**Os02g0804500 Os02g0804500 protein in Oryza sativa [Q6K850]**

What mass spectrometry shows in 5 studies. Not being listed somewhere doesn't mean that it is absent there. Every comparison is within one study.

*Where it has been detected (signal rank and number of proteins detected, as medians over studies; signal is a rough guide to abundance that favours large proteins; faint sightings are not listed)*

- leaf; no. 1800 of 7700 (4 studies, 1400 to 3800)
- shoot (Oryza sativa with Rhizoctonia solani); no. 1900 of 4300 (1 study)
- shoot; no. 1900 of 4300 (1 study)
- seed; no. 3900 of 6000 (1 study)